# Schizosaccharomyces pombe rpn3 (Probable 26S proteasome regulatory subunit rpn3)

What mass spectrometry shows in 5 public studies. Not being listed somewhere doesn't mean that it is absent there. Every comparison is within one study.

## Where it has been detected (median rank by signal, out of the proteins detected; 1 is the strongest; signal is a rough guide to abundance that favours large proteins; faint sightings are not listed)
- cultured cells — rank 700 of 2400 (3 studies, 630 to 820)

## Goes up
- thiamine (4 h, slp1 repression) vs 0 h — fission yeast p41-nmt1:slp1 cells grown in EMM — 1.5x (n=4)
- thiamine (5 h, slp1 repression) vs 0 h — fission yeast p41-nmt1:slp1 cells grown in EMM — 1.7x (n=4)
- thiamine (6 h, slp1 repression) vs 0 h — fission yeast p41-nmt1:slp1 cells grown in EMM — 1.8x (n=4)
- phosphate starvation for 12 h vs phosphate-replete medium — culture medium of Schizosaccharomyces pombe cells grown in defined synthetic medium for 12 h — 1.6x (n=3)

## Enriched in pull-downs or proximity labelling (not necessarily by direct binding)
- Epe1-GFP pull-down vs untagged control — anti-GFP pull-downs from Schizosaccharomyces pombe cells — 3.6x (n=3)
- Epe1ΔN150-GFP pull-down vs untagged control — anti-GFP pull-downs from Schizosaccharomyces pombe cells — 2.9x (n=3)